Title: SOUL heme-binding family protein (LOC100273729), Zea mays

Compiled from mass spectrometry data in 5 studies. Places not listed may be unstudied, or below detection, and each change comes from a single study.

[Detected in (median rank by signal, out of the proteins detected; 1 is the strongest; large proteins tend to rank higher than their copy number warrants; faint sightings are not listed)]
• leaf; no. 150 of 1500 (3 studies, 110 to 580)
• root; no. 1000 of 1700 (2 studies, 760 to 1300)

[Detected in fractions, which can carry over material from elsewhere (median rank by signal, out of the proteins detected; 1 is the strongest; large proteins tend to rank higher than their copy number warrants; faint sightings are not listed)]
• root, soluble fraction; no. 210 of 1100 (1 study)

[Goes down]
• PEG osmotic stress vs control in tolerant line — leaves of popcorn maize seedlings of the osmotic-tolerant inbred line 1824-2 — 3.4× (n=3)
• PEG osmotic stress vs control in sensitive line — leaves of popcorn maize seedlings of the osmotic-sensitive inbred line 1877-3 — 2.8× (n=3)